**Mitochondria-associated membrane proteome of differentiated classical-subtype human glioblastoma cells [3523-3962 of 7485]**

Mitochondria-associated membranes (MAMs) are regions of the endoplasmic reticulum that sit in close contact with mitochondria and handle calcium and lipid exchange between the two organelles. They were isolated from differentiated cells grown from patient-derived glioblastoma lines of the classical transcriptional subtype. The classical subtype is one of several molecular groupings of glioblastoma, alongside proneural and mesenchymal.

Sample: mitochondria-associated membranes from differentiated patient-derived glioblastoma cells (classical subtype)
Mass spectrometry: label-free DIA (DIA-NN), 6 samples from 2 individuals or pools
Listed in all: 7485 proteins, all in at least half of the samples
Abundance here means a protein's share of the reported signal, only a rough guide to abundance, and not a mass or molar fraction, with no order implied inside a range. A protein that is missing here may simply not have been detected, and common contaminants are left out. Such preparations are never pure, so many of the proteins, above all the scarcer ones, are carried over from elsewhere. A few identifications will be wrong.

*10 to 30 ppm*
AATF
ABCF3
ABHD17B
ABI2
ABL1
ACADS
ACO1
ACVR1
ADAMTS16
ADCY9
ADRM1
AGTRAP
AHSA1
ALDH1L1
ALDH3B1
AMACR
AMOT
ANKIB1
ANP32E
ARAP3
ARFGAP3
ARHGAP35
ARHGEF12
ARHGEF40
ARHGEF7
ARID1B
ARL2
ARL3
ARSD
ASCC2
ASNS
ATG16L1
ATL1
BAZ2B
BCL2L12
BICD1
BIN3
BMI1
BRD3
BRD7
BUD23
BYSL
C19orf53
C2CD2L
C5orf24
C6orf89
C8orf33
CARD10
CBX1
CCDC186
CCDC71L
CCDC88A
CCN2
CCNYL1
CDC23
CDC40
CDK11B
CDK16
CDK17
CDKN2AIP
CENPI
CENPV
CEP350
CEP55
CERCAM
CFI
CHAF1A
CHCHD1
CHD2
CHMP1A
CHMP2A
CHPT1
CHSY1
CKB
CLCN7
CLGN
CMPK1
CNOT9
COA1
COL11A2
COMTD1
COPS4
COQ8A
CPS1
CRIP2
CROCC
CTNNBL1
CYFIP2
DAGLB
DCTN4
DCUN1D3
DDX20
DDX28
DDX3Y
DDX51
DDX56
DHX16
DHX37
DIPK1A
DNAJC2
DNAJC25
DNLZ
DNTTIP1
DOCK9
DOLK
DOLPP1
DPY19L4
DTYMK
EBAG9
EDEM2
EFNB2
EHBP1L1
EHHADH
EIF2A
EIF2AK4
EIF3K
EIF3M
EIF5
EMC6
ENTPD5
ENY2
EP400
EPHB2
EPHB3
ERG28
EVA1A
EVI2B
EXOC6
EXOSC4
FAM234B
FAM89B
FAR2
FBN1
FCF1
FDPS
FOXK2
FOXP1
FREM2
FUCA2
FXN
GABPA
GABPB1
GART
GATAD1
GEMIN4
GET1
GFPT2
GHDC
GLDC
GNL3L
GNPTG
GOLGA1
GOT1
GPAM
GRPEL2
GSDME
GSPT1
GSS
GSTO1
HAGH
HDHD3
HERC2
HK2
HLA-DRA
HLA-F
HMGN3
HPRT1
HYCC1
IDH1
IFNGR1
INSR
INTS10
INTS6L
IRS2
ITIH6
JAGN1
KIAA0319L
KIAA1671
KIF16B
KPNA1
KRIT1
LANCL2
LEO1
LETMD1
LPCAT4
LPXN
LRCH4
LRRC40
LRRC8C
LSM7
LYAR
MAFG
MAGED1
MAK16
MAP1A
MAP1LC3A
MARS2
MBD1
MCAT
MCM2
MCM4
MCM7
MCMBP
MCTS1
MED17
METTL9
MFSD1
MFSD4B
MID1
MIEF1
MIF
MLH1
MPC1
MRGBP
MRPL16
MRPL23
MRPL30
MRPL33
MRPL41
MRPL51
MRPL55
MRPS10
MRPS18C
MT-ND1
MTIF3
MTM1
MTMR2
MTX3
MYORG
MYPN
NAA40
NACC1
NAGLU
NBN
NDUFA3
NDUFAF1
NEMF
NEU1
NMNAT1
NOL9
NPIPB5/NPIPB4/NPIPB12/…
NR2C2
NR2F6
NRF1
NSD3
NSFL1C
NSMCE4A
NTM
NUP42
NXT1
ORAI1
ORC1
OSBPL10
OSBPL11
OSGEPL1
OXSR1
PACC1
PACS1
PAK1IP1
PAK2
PARP9
PARS2
PATJ
PBX1
PCBD2
PCM1
PCNX3
PDK1
PEAK1
PEPD
PEX1
PEX13
PGS1
PHF5A
PIGB
PIN1
PIP5K1C
PISD
PLCD1
PLXNA2
POLD2
POLR2E
POLR3B
POMGNT2
PPA1
PPP2R5E
PRKCD
PRMT1
PRPS1
PRR11
PSEN1
PSMB3
PSMB4
PSME2
PTGR3
PTPN12
PTPN14
PWP1
QDPR
RAB11FIP5
RAB2B
RAB31
RAB3GAP1
RAP2C
RAPH1
RASA4B/RASA4
RASSF8
RBM15
RCL1
REPIN1
REPS1
REXO2
RFX5
RGPD5
RHEB
RIOX2
RNF185
RNGTT
RPAP3
RPL7L1
RPS6KA1
RPS6KA3
RPTOR
RRP15
RUFY2
RXRA
SCAF1
SCAF4
SCPEP1
SCRN1
SDC2
SDHC
SEC24D
SELENOK
SELENOT
SEPTIN5
SERPINF1
SGSH
SH3KBP1
SHKBP1
SIPA1
SIRT6
SLAIN2
SLC12A7
SLC25A15
SLC25A31
SLC25A40
SLC35F6
SLC38A1
SLC39A10
SLC41A3
SLC6A6
SLK
SMC1B
SMG6
SMG8
SMN1
SMNDC1
SNRPA
SNRPF
SNX13
SNX25
SPEN
SPPL2B
SPRY2
SPTLC3
SRI
SRPK1
SRSF5
STARD7
STX17
SUMF1
SUOX
SURF6
SYNGR1
TACC1
TAF4
TAPBPL
TBC1D15
THNSL1
TIMM8A
TK2
TLCD3A
TLK2
TMED3
TMEM132A
TMEM160
TMEM62
TMLHE
TNFRSF12A
TNFRSF1A
TOM1L2
TRAPPC3
TRAPPC4
TRIM56
TRMT61B
TRPM7
TSNAX
TSPAN14
TUBGCP3
TXN
UBA5
UBE2J2
UBE2M
UBR4
UBXN6
UGDH
UHRF2
UMPS
UNC93B1
URB1
USP30
USP36
USP47
USP5
UST
UTP14A
UTP3
VMA21
VPS13C
VPS33B
VPS35L
VPS41
VPS50
VPS72
VTI1B
WASHC4
WDR48
WDR82
XPR1
XYLT2
ZBTB4
ZBTB40
ZC3H14
ZDHHC18
ZDHHC6
ZKSCAN1
ZNF512B
ZNF609
ZNF787